## LSM7 (LSM7 homolog, U6 small nuclear RNA and mRNA degradation associated) in Bos taurus [F1N6T3]

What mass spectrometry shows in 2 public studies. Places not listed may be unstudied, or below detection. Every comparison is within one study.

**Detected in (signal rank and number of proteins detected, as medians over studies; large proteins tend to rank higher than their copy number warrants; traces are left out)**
* MDBK cells; no. 900 of 3100 (1 study)
* MDBK cells (Bos taurus with Caprine alphaherpesvirus 1); no. 930 of 3100 (1 study)

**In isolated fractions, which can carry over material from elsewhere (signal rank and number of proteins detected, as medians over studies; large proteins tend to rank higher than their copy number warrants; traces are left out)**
* endometrium, decellularized extracellular matrix; no. 120 of 1900 (1 study)
* oviduct, decellularized extracellular matrix; no. 220 of 2500 (1 study)
* ovarian cortex, decellularized extracellular matrix; no. 230 of 1900 (1 study)
* ovarian medulla, decellularized extracellular matrix; no. 280 of 2200 (1 study)

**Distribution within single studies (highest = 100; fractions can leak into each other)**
* endometrium decellularized extracellular matrix 100, oviduct decellularized extracellular matrix 63, ovarian cortex decellularized extracellular matrix 58, ovarian medulla decellularized extracellular matrix 40

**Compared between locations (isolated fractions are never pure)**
* endometrium vs oviduct, in Bos taurus decellularized extracellular matrix: 1.6x higher (n=10)